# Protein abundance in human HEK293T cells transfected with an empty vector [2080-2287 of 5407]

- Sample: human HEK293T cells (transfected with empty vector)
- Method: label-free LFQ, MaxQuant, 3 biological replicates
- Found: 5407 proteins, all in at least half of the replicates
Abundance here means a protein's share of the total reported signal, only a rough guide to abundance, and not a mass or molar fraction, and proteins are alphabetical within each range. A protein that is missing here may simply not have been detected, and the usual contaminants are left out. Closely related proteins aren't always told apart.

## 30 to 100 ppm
Symbol	Accession
AAAS	Q9NRG9
AAMDC	Q9H7C9
ADD1	P35611
AHNAK	Q09666
AMPD2	Q01433
ATAD1	Q8NBU5
BABAM2	Q9NXR7
BACC1	Q8IXM2
BAZ1A	Q9NRL2
BRD3	Q15059
BRD4	O60885
C19orf53	Q9UNZ5
C9orf78	Q9NZ63
CAMK2D	Q13557
CDC73	Q6P1J9
CFAP298	P57076
CHMP1A	Q9HD42
CLASP1	Q7Z460
CNPY3	Q9BT09
COG1	Q8WTW3
CRLF3	Q8IUI8
CTNNA1	P35221
CTNND1	O60716
CTPS2	Q9NRF8
CTSB	P07858
CWC15	Q9P013
CXADR	P78310
DCAF13	Q9NV06
DDRGK1	Q96HY6
DHX29	Q7Z478
DNAJC10	Q8IXB1
DNAJC11	Q9NVH1
DPM1	O60762
DUSP3	P51452
EIF2B3	Q9NR50
EMC2	Q15006
EXOSC10	Q01780
FAHD1	Q6P587
FAHD2A	Q96GK7
FAM114A2	Q9NRY5
FAM118B	Q9BPY3
FKBP8	Q14318
FXR2	P51116
GABARAPL2	P60520
GALNT2	Q10471
GET4	Q7L5D6
GFM1	Q96RP9
GIPC1	O14908
GLA	P06280
GLMN	Q92990
GLUL	P15104
GMDS	O60547
GMPPB	Q9Y5P6
GOLGB1	Q14789
GON7	Q9BXV9
GPKOW	Q92917
GSK3A	P49840
GSK3B	P49841
GTF3C2	Q8WUA4
GTF3C4	Q9UKN8
HEATR3	Q7Z4Q2
HEXB	P07686
HK2	P52789
HMOX2	P30519
HSPBP1	Q9NZL4
IBA57	Q5T440
IGF2R	P11717
IMPDH1	P20839
KIF22	Q14807
KIF2C	Q99661
LIMA1	Q9UHB6
LTV1	Q96GA3
MCMBP	Q9BTE3
MIS18BP1	Q6P0N0
MOB4	Q9Y3A3
MORF4L2	Q15014
MPDU1	O75352
MRPL23	Q16540
MRPL53	Q96EL3
MRPL54	Q6P161
MRPS10	P82664
MRPS11	P82912
MRPS31	Q92665
MRPS35	P82673
MVK	Q03426
MXRA7	P84157
NCLN	Q969V3
NDRG1	Q92597
NDRG3	Q9UGV2
NDUFA11	Q86Y39
NDUFA12	Q9UI09
NDUFAF3	Q9BU61
NDUFS7	O75251
NELFB	Q8WX92
NHERF1	O14745
NIF3L1	Q9GZT8
NLN	Q9BYT8
NSMCE2	Q96MF7
NTMT1	Q9BV86
NUDCD3	Q8IVD9
NUFIP2	Q7Z417
NUP35	Q8NFH5
NUP37	Q8NFH4
NUP58	Q9BVL2
NVL	O15381
OGA	O60502
OGDH	Q02218
OSBPL3	Q9H4L5
OTUD6B	Q8N6M0
PAF1	Q8N7H5
PALS2	Q9NZW5
PAPSS1	O43252
PBK	Q96KB5
PDF	Q9HBH1
PFDN1	O60925
PFKP	Q01813
PHAX	Q9H814
PIH1D1	Q9NWS0
PIP4K2A	P48426
PLD3	Q8IV08
PMPCB	O75439
POP1	Q99575
POU2F1	P14859
PPP1R12A	O14974
PPP1R13L	Q8WUF5
PPP4R2	Q9NY27
PRXL2A	Q9BRX8
PSAP	P07602
PTBP3	O95758
PTCD3	Q96EY7
PTRH2	Q9Y3E5
PUM3	Q15397
PUS1	Q9Y606
PUS7	Q96PZ0
PWP1	Q13610
PWP2	Q15269
PYCR3	Q53H96
QNG1	Q5T6V5
QTRT2	Q9H974
RAD21	O60216
RAP1A	P62834
RBM10	P98175
RBM22	Q9NW64
RELA	Q04206
RER1	O15258
RIF1	Q5UIP0
RNASEH2A	O75792
RNF114	Q9Y508
RNF2	Q99496
RNMT	O43148
ROCK2	O75116
RWDD1	Q9H446
SCO2	O43819
SDF2L1	Q9HCN8
SEC23B	Q15437
SEC24D	O94855
SEPTIN6	Q14141
SETD7	Q8WTS6
SH3BGRL	O75368
SLC25A10	Q9UBX3
SLC30A7	Q8NEW0
SLC38A1	Q9H2H9
SLC39A7	Q92504
SMARCA4	P51532
SMARCAD1	Q9H4L7
SMARCB1	Q12824
SNX1	Q13596
SNX3	O60493
SNX9	Q9Y5X1
SPTLC1	O15269
STX5	Q13190
SUGP2	Q8IX01
TBC1D10B	Q4KMP7
TBC1D15	Q8TC07
TBC1D9B	Q66K14
TBCD	Q9BTW9
TERF2IP	Q9NYB0
THOC1	Q96FV9
THOC6	Q86W42
THOC7	Q6I9Y2
TIMMDC1	Q9NPL8
TMCO1	Q9UM00
TMED1	Q13445
TMED4	Q7Z7H5
TPP1	O14773
TRMT1L	Q7Z2T5
TRMT6	Q9UJA5
TUBG1/TUBG2	P23258
TUBGCP6	Q96RT7
UBE2C	O00762
UBE2Z	Q9H832
UBQLN4	Q9NRR5
UFD1	Q92890
UFL1	O94874
UGGT1	Q9NYU2
UQCRQ	O14949
UROD	P06132
USP1	O94782
WDR3	Q9UNX4
WDR5	P61964
WDR75	Q8IWA0
WNK1	Q9H4A3
XAB2	Q9HCS7
XPO7	Q9UIA9
YTHDC1	Q96MU7
ZC3H18	Q86VM9
ZC3H4	Q9UPT8
ZCCHC3	Q9NUD5